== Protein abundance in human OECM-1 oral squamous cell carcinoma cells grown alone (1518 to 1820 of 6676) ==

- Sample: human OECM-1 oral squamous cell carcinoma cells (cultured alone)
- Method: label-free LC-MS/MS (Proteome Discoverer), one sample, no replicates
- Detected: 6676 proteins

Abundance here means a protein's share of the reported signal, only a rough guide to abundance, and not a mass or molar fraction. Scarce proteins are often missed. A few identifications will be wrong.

ZFPL1 (Zinc finger protein-like 1): 76 ppm; TOLLIP (Toll-interacting protein): 76 ppm; TRMT1 (tRNA (guanine(26)-N(2))-dimethyltransferase): 76 ppm; ARHGAP17 (Rho GTPase-activating protein 17): 76 ppm; SGPL1 (Sphingosine-1-phosphate lyase 1): 76 ppm; TBCB (Tubulin-folding cofactor B): 76 ppm; LEMD2 (LEM domain-containing protein 2): 76 ppm; GOLGA3 (Golgin subfamily A member 3): 76 ppm; GSTK1 (Glutathione S-transferase kappa 1): 76 ppm.
FAM3C (Protein FAM3C): 75 ppm; LRRC40 (Leucine-rich repeat-containing protein 40): 75 ppm; AP1M2 (AP-1 complex subunit mu-2): 75 ppm; DDI2 (Protein DDI1 homolog 2): 75 ppm; ETHE1 (Persulfide dioxygenase ETHE1, mitochondrial): 75 ppm; IFI16 (Gamma-interferon-inducible protein 16): 75 ppm; FKBP1A (Peptidyl-prolyl cis-trans isomerase FKBP1A): 75 ppm; ACOT9 (Acyl-coenzyme A thioesterase 9, mitochondrial): 75 ppm; RAB3GAP1 (Rab3 GTPase-activating protein catalytic subunit): 75 ppm.
ARHGAP29 (Rho GTPase-activating protein 29): 74 ppm; CALM3 (Calmodulin-3): 74 ppm; LRP1 (Prolow-density lipoprotein receptor-related protein 1): 74 ppm; SH3GLB1 (Endophilin-B1): 74 ppm; ARL3 (ADP-ribosylation factor-like protein 3): 74 ppm; CHERP (Calcium homeostasis endoplasmic reticulum protein): 74 ppm; SSR1 (Translocon-associated protein subunit alpha): 74 ppm; NOP2 (28S rRNA (cytosine(4447)-C(5))-methyltransferase): 74 ppm; LYN (Tyrosine-protein kinase Lyn): 74 ppm.
ALCAM (CD166 antigen): 74 ppm; AP3D1 (AP-3 complex subunit delta-1): 74 ppm; FAM20B (Glycosaminoglycan xylosylkinase): 74 ppm; PRPSAP2 (Phosphoribosyl pyrophosphate synthase-associated protein 2): 74 ppm; PAFAH1B3 (Platelet-activating factor acetylhydrolase IB subunit alpha1): 74 ppm; RBM17 (Splicing factor 45): 74 ppm; AGFG1 (Arf-GAP domain and FG repeat-containing protein 1): 74 ppm; PFKFB2 (6-phosphofructo-2-kinase/fructose-2,6-bisphosphatase 2): 74 ppm; CCDC6 (Coiled-coil domain-containing protein 6): 74 ppm.
NELFB (Negative elongation factor B): 73 ppm; CHCHD3 (MICOS complex subunit MIC19): 73 ppm; TWF2 (Twinfilin-2): 73 ppm; DDT (D-dopachrome decarboxylase): 73 ppm; POLD1 (DNA polymerase delta catalytic subunit): 73 ppm; MCU (Calcium uniporter protein, mitochondrial): 73 ppm; ADI1 (Acireductone dioxygenase): 73 ppm; ADAM10 (Disintegrin and metalloproteinase domain-containing protein 10): 73 ppm; DNPH1 (5-hydroxymethyl-dUMP N-hydrolase): 73 ppm.
COL12A1 (Collagen alpha-1(XII) chain): 72 ppm; IPO11 (Importin-11): 72 ppm; FAM98B (Protein FAM98B): 72 ppm; MBNL1 (Muscleblind-like protein 1): 72 ppm; DAAM1 (Disheveled-associated activator of morphogenesis 1): 72 ppm; ACBD3 (Golgi resident protein GCP60): 72 ppm; GNA13 (Guanine nucleotide-binding protein subunit alpha-13): 72 ppm; HMMR (Hyaluronan mediated motility receptor): 72 ppm; TPM3 (Tropomyosin alpha-3 chain): 72 ppm.
ESYT2 (Extended synaptotagmin-2): 71 ppm; RPS28 (Small ribosomal subunit protein eS28): 71 ppm; STAG2 (Cohesin subunit SA-2): 71 ppm; NUP85 (Nuclear pore complex protein Nup85): 71 ppm; UFC1 (Ubiquitin-fold modifier-conjugating enzyme 1): 71 ppm; MMS19 (MMS19 nucleotide excision repair protein homolog): 71 ppm; SON (Protein SON): 71 ppm; RALB (Ras-related protein Ral-B): 71 ppm; CHP1 (Calcineurin B homologous protein 1): 71 ppm.
PPP1R12A (Protein phosphatase 1 regulatory subunit 12A): 71 ppm; YARS2 (Tyrosine--tRNA ligase, mitochondrial): 70 ppm; S100A10 (Protein S100-A10): 70 ppm; DRG2 (Developmentally-regulated GTP-binding protein 2): 70 ppm; CDA (Cytidine deaminase): 70 ppm; PDCD10 (Programmed cell death protein 10): 70 ppm; DFFA (DNA fragmentation factor subunit alpha): 70 ppm; TSFM (Elongation factor Ts, mitochondrial): 70 ppm; CISD1 (CDGSH iron-sulfur domain-containing protein 1): 70 ppm.
NPLOC4 (Nuclear protein localization protein 4 homolog): 70 ppm; TMEM109 (Voltage-gated monoatomic cation channel TMEM109): 70 ppm; SEC16A (Protein transport protein Sec16A): 70 ppm; DCAF7 (DDB1- and CUL4-associated factor 7): 70 ppm; NDRG3 (Protein NDRG3): 70 ppm; XAB2 (Pre-mRNA-splicing factor SYF1): 70 ppm; PUS1 (Pseudouridylate synthase 1 homolog): 70 ppm; RANBP3 (Ran-binding protein 3): 69 ppm; UBR7 (Putative E3 ubiquitin-protein ligase UBR7): 69 ppm.
LAD1 (Ladinin-1): 69 ppm; ZC3H14 (Zinc finger CCCH domain-containing protein 14): 69 ppm; CALD1 (Caldesmon): 69 ppm; GNS (N-acetylglucosamine-6-sulfatase): 69 ppm; MRPS9 (Small ribosomal subunit protein uS9m): 69 ppm; AFDN (Afadin): 69 ppm; C11orf68 (UPF0696 protein C11orf68): 69 ppm; CRKL (Crk-like protein): 69 ppm; ERLIN1 (Erlin-1): 69 ppm.
EIF2B2 (Translation initiation factor eIF2B subunit beta): 69 ppm; MAD2L1 (Mitotic spindle assembly checkpoint protein MAD2A): 69 ppm; PPIH (Peptidyl-prolyl cis-trans isomerase H): 69 ppm; GNPDA1 (Glucosamine-6-phosphate deaminase 1): 69 ppm; SCO1 (Protein SCO1 homolog, mitochondrial): 69 ppm; TXNDC12 (Thioredoxin domain-containing protein 12): 69 ppm; ABHD10 (Palmitoyl-protein thioesterase ABHD10, mitochondrial): 69 ppm; UCHL3 (Ubiquitin carboxyl-terminal hydrolase isozyme L3): 69 ppm; NDUFAF4 (NADH dehydrogenase [ubiquinone] 1 alpha subcomplex assembly factor 4): 68 ppm.
MTDH (Protein LYRIC): 68 ppm; VAMP3 (Vesicle-associated membrane protein 3): 68 ppm; STUB1 (E3 ubiquitin-protein ligase CHIP): 68 ppm; CHMP1A (Charged multivesicular body protein 1a): 68 ppm; OCIAD1 (OCIA domain-containing protein 1): 68 ppm; ATP6V1C1 (V-type proton ATPase subunit C 1): 68 ppm; OGA (Protein O-GlcNAcase): 68 ppm; MLH1 (DNA mismatch repair protein Mlh1): 68 ppm; AMPD2 (AMP deaminase 2): 68 ppm.
ACAD9 (Complex I assembly factor ACAD9, mitochondrial): 68 ppm; TMED5 (Transmembrane emp24 domain-containing protein 5): 68 ppm; POLDIP2 (Polymerase delta-interacting protein 2): 68 ppm; SAFB (Scaffold attachment factor B1): 68 ppm; HEATR1 (HEAT repeat-containing protein 1): 68 ppm; DDX24 (ATP-dependent RNA helicase DDX24): 68 ppm; STT3B (Dolichyl-diphosphooligosaccharide--protein glycosyltransferase subunit STT3B): 68 ppm; NIF3L1 (NIF3-like protein 1): 68 ppm; DERA (Deoxyribose-phosphate aldolase): 67 ppm.
HM13 (Signal peptide peptidase): 67 ppm; XPOT (Exportin-T): 67 ppm; F3 (Tissue factor): 67 ppm; GMDS (GDP-mannose 4,6 dehydratase): 67 ppm; ILKAP (Integrin-linked kinase-associated serine/threonine phosphatase 2C): 67 ppm; SCYL1 (N-terminal kinase-like protein): 67 ppm; CDH1 (Cadherin-1): 67 ppm; SLC2A1 (Solute carrier family 2, facilitated glucose transporter member 1): 67 ppm; CIAO1 (Probable cytosolic iron-sulfur protein assembly protein CIAO1): 67 ppm.
RRP12 (RRP12-like protein): 67 ppm; NLN (Neurolysin, mitochondrial): 67 ppm; ANXA6 (Annexin A6): 67 ppm; DNAJB6 (DnaJ homolog subfamily B member 6): 67 ppm; SERPINB5 (Serpin B5): 67 ppm; SUMO2 (Small ubiquitin-related modifier 2): 67 ppm; NAP1L4 (Nucleosome assembly protein 1-like 4): 67 ppm; SKIC8 (Superkiller complex protein 8): 66 ppm; MRPS5 (Small ribosomal subunit protein uS5m): 66 ppm.
METAP1 (Methionine aminopeptidase 1): 66 ppm; UBLCP1 (Ubiquitin-like domain-containing CTD phosphatase 1): 66 ppm; LYAR (Cell growth-regulating nucleolar protein): 66 ppm; PPAT (Amidophosphoribosyltransferase): 66 ppm; EIF2B3 (Translation initiation factor eIF2B subunit gamma): 66 ppm; KYAT3 (Kynurenine--oxoglutarate transaminase 3): 66 ppm; TSG101 (Tumor susceptibility gene 101 protein): 66 ppm; UBE2C (Ubiquitin-conjugating enzyme E2 C): 66 ppm; SEC23A (Protein transport protein Sec23A): 66 ppm.
MVD (Diphosphomevalonate decarboxylase): 66 ppm; BICD2 (Protein bicaudal D homolog 2): 66 ppm; SUPT5H (Transcription elongation factor SPT5): 66 ppm; COPG2 (Coatomer subunit gamma-2): 66 ppm; UQCRFS1 (Cytochrome b-c1 complex subunit Rieske, mitochondrial): 65 ppm; TEX10 (Testis-expressed protein 10): 65 ppm; HMGCL (Hydroxymethylglutaryl-CoA lyase, mitochondrial): 65 ppm; PAPOLA (Poly(A) polymerase alpha): 65 ppm; PES1 (Pescadillo homolog): 65 ppm.
SCP2 (Sterol carrier protein 2): 65 ppm; ACP1 (Low molecular weight phosphotyrosine protein phosphatase): 65 ppm; OGFR (Opioid growth factor receptor): 65 ppm; UBQLN1 (Ubiquilin-1): 65 ppm; WDR26 (WD repeat-containing protein 26): 65 ppm; PRPF3 (U4/U6 small nuclear ribonucleoprotein Prp3): 65 ppm; EMC1 (ER membrane protein complex subunit 1): 65 ppm; RSU1 (Ras suppressor protein 1): 65 ppm; FAF1 (FAS-associated factor 1): 65 ppm.
PFN2 (Profilin-2): 65 ppm; ITPA (Inosine triphosphate pyrophosphatase): 65 ppm; GCLM (Glutamate--cysteine ligase regulatory subunit): 65 ppm; VAC14 (Protein VAC14 homolog): 65 ppm; DNAJA3 (DnaJ homolog subfamily A member 3, mitochondrial): 65 ppm; RTCA (RNA 3'-terminal phosphate cyclase): 65 ppm; TRIP6 (Thyroid receptor-interacting protein 6): 65 ppm; CUL3 (Cullin-3): 64 ppm; CAMK2D (Calcium/calmodulin-dependent protein kinase type II subunit delta): 64 ppm.
RNF20 (E3 ubiquitin-protein ligase BRE1A): 64 ppm; QSOX2 (Sulfhydryl oxidase 2): 64 ppm; LMO7 (LIM domain only protein 7): 64 ppm; NAPRT (Nicotinate phosphoribosyltransferase): 64 ppm; PFDN5 (Prefoldin subunit 5): 64 ppm; TECR (Very-long-chain enoyl-CoA reductase): 64 ppm; USP39 (Ubiquitin carboxyl-terminal hydrolase 39): 64 ppm; CHML (Rab proteins geranylgeranyltransferase component A 2): 64 ppm; STK10 (Serine/threonine-protein kinase 10): 64 ppm.
NIFK (MKI67 FHA domain-interacting nucleolar phosphoprotein): 64 ppm; CAPG (Macrophage-capping protein): 64 ppm; PRKCD (Protein kinase C delta type): 64 ppm; ANKFY1 (Rabankyrin-5): 64 ppm; ADO (2-aminoethanethiol dioxygenase): 64 ppm; MRPL3 (Large ribosomal subunit protein uL3m): 63 ppm; PRKAA1 (5'-AMP-activated protein kinase catalytic subunit alpha-1): 63 ppm; SYMPK (Symplekin): 63 ppm; PGP (Glycerol-3-phosphate phosphatase): 63 ppm.
REXO2 (Oligoribonuclease, mitochondrial): 63 ppm; FKBP5 (Peptidyl-prolyl cis-trans isomerase FKBP5): 63 ppm; SPR (Sepiapterin reductase): 63 ppm; CCNB1 (G2/mitotic-specific cyclin-B1): 63 ppm; EVPL (Envoplakin): 63 ppm; TNS3 (Tensin-3): 63 ppm; CPT1A (Carnitine O-palmitoyltransferase 1, liver isoform): 63 ppm; NADK2 (NAD kinase 2, mitochondrial): 63 ppm; AP2M1 (AP-2 complex subunit mu): 63 ppm.
SNRPB2 (U2 small nuclear ribonucleoprotein B''): 63 ppm; MRPS23 (Small ribosomal subunit protein mS23): 63 ppm; TXLNG (Gamma-taxilin): 62 ppm; TRMT6 (tRNA (adenine(58)-N(1))-methyltransferase non-catalytic subunit TRM6): 62 ppm; PSAP (Prosaposin): 62 ppm; PIN1 (Peptidyl-prolyl cis-trans isomerase NIMA-interacting 1): 62 ppm; NCSTN (Nicastrin): 62 ppm; DDX41 (Probable ATP-dependent RNA helicase DDX41): 62 ppm; HEXB (Beta-hexosaminidase subunit beta): 62 ppm.
DHX38 (Pre-mRNA-splicing factor ATP-dependent RNA helicase PRP16): 62 ppm; CD55 (Complement decay-accelerating factor): 62 ppm; COPZ1 (Coatomer subunit zeta-1): 62 ppm; UBR5 (E3 ubiquitin-protein ligase UBR5): 62 ppm; DDX39A (ATP-dependent RNA helicase DDX39A): 62 ppm; RAB8A (Ras-related protein Rab-8A): 62 ppm; PRPF31 (U4/U6 small nuclear ribonucleoprotein Prp31): 62 ppm; EMC2 (ER membrane protein complex subunit 2): 61 ppm; MRPL15 (Large ribosomal subunit protein uL15m): 61 ppm.
MRPL44 (Large ribosomal subunit protein mL44): 61 ppm; ARFIP1 (Arfaptin-1): 61 ppm; PDS5B (Sister chromatid cohesion protein PDS5 homolog B): 61 ppm; TTC17 (Tetratricopeptide repeat protein 17): 61 ppm; COG4 (Conserved oligomeric Golgi complex subunit 4): 61 ppm; LYPLA2 (Acyl-protein thioesterase 2): 61 ppm; ITCH (E3 ubiquitin-protein ligase Itchy homolog): 61 ppm; ARHGDIB (Rho GDP-dissociation inhibitor 2): 61 ppm; SF3B4 (Splicing factor 3B subunit 4): 61 ppm.
EXOSC6 (Exosome complex component MTR3): 61 ppm; ELOC (Elongin-C): 61 ppm; TRAPPC3 (Trafficking protein particle complex subunit 3): 61 ppm; CYC1 (Cytochrome c1, heme protein, mitochondrial): 61 ppm; HIP1R (Huntingtin-interacting protein 1-related protein): 61 ppm; USP15 (Ubiquitin carboxyl-terminal hydrolase 15): 60 ppm; SEC23IP (SEC23-interacting protein): 60 ppm; CDCP1 (CUB domain-containing protein 1): 60 ppm; NUP43 (Nucleoporin Nup43): 60 ppm.
FBXL18 (F-box/LRR-repeat protein 18): 60 ppm; OGFOD1 (Prolyl 3-hydroxylase OGFOD1): 60 ppm; CPSF3 (Cleavage and polyadenylation specificity factor subunit 3): 60 ppm; MAD1L1 (Mitotic spindle assembly checkpoint protein MAD1): 60 ppm; SEC11A (Signal peptidase complex catalytic subunit SEC11A): 60 ppm; MRPL11 (Large ribosomal subunit protein uL11m): 60 ppm; PDE12 (2',5'-phosphodiesterase 12): 60 ppm; MRPL38 (Large ribosomal subunit protein mL38): 60 ppm; GMPPA (Mannose-1-phosphate guanylyltransferase regulatory subunit alpha): 60 ppm.
UBE4B (Ubiquitin conjugation factor E4 B): 60 ppm; DPYSL3 (Dihydropyrimidinase-related protein 3): 60 ppm; BOLA2 (BolA-like protein 2): 60 ppm; UTRN (Utrophin): 59 ppm; ECE1 (Endothelin-converting enzyme 1): 59 ppm; DCK (Deoxycytidine kinase): 59 ppm; H1-3 (Histone H1.3): 59 ppm; NRAS (GTPase NRas): 59 ppm; NDUFB10 (NADH dehydrogenase [ubiquinone] 1 beta subcomplex subunit 10): 59 ppm.
DECR1 (2,4-dienoyl-CoA reductase [(3E)-enoyl-CoA-producing], mitochondrial): 59 ppm; NOC2L (Nucleolar complex protein 2 homolog): 59 ppm; SMPD4 (Sphingomyelin phosphodiesterase 4): 59 ppm; SH2D4A (SH2 domain-containing protein 4A): 59 ppm; TPMT (Thiopurine S-methyltransferase): 59 ppm; RAP2B (Ras-related protein Rap-2b): 59 ppm; MPZL1 (Myelin protein zero-like protein 1): 59 ppm; DIS3 (Exosome complex exonuclease RRP44): 59 ppm; TPBG (Trophoblast glycoprotein): 59 ppm.
PPT1 (Palmitoyl-protein thioesterase 1): 59 ppm; STK4 (Serine/threonine-protein kinase 4): 59 ppm; GNL1 (Guanine nucleotide-binding protein-like 1): 58 ppm; PTBP3 (Polypyrimidine tract-binding protein 3): 58 ppm; ARF6 (ADP-ribosylation factor 6): 58 ppm; CTSA (Lysosomal protective protein): 58 ppm; EXOSC7 (Exosome complex component RRP42): 58 ppm; PRKACA (cAMP-dependent protein kinase catalytic subunit alpha): 58 ppm; CYB5R1 (NADH-cytochrome b5 reductase 1): 58 ppm.
IGBP1 (Immunoglobulin-binding protein 1): 58 ppm; TELO2 (Telomere length regulation protein TEL2 homolog): 58 ppm; KIAA2013 (Uncharacterized protein KIAA2013): 58 ppm; BAG3 (BAG family molecular chaperone regulator 3): 58 ppm; GNL3 (Guanine nucleotide-binding protein-like 3): 58 ppm; DLG1 (Disks large homolog 1): 58 ppm; ACADM (Medium-chain specific acyl-CoA dehydrogenase, mitochondrial): 58 ppm; ANKHD1 (Ankyrin repeat and KH domain-containing protein 1): 58 ppm; AURKA (Aurora kinase A): 57 ppm.
FAHD2A (Oxaloacetate tautomerase FAHD2A, mitochondrial): 57 ppm; FAM162A (Protein FAM162A): 57 ppm; TRIP12 (E3 ubiquitin-protein ligase TRIP12): 57 ppm; S100A6 (Protein S100-A6): 57 ppm; DDX54 (ATP-dependent RNA helicase DDX54): 57 ppm; PRPS2 (Ribose-phosphate pyrophosphokinase 2): 57 ppm; FNTA (Protein farnesyltransferase/geranylgeranyltransferase type-1 subunit alpha): 57 ppm; POLR1A (DNA-directed RNA polymerase I subunit RPA1): 57 ppm; M6PR (Cation-dependent mannose-6-phosphate receptor): 57 ppm.
AGL (Glycogen debranching enzyme): 57 ppm; PUM1 (Pumilio homolog 1): 57 ppm; VPS45 (Vacuolar protein sorting-associated protein 45): 57 ppm; MTA1 (Metastasis-associated protein MTA1): 57 ppm; PURB (Transcriptional regulator protein Pur-beta): 56 ppm; TM9SF3 (Transmembrane 9 superfamily member 3): 56 ppm; PHF6 (PHD finger protein 6): 56 ppm; TXNL1 (Thioredoxin-like protein 1): 56 ppm; ATXN2 (Ataxin-2): 56 ppm.
DDX47 (Probable ATP-dependent RNA helicase DDX47): 56 ppm; FMR1 (Fragile X messenger ribonucleoprotein 1): 56 ppm; WDHD1 (WD repeat and HMG-box DNA-binding protein 1): 56 ppm; NAGK (N-acetyl-D-glucosamine kinase): 56 ppm; PAFAH1B2 (Platelet-activating factor acetylhydrolase IB subunit alpha2): 56 ppm; TBCC (Tubulin-specific chaperone C): 56 ppm.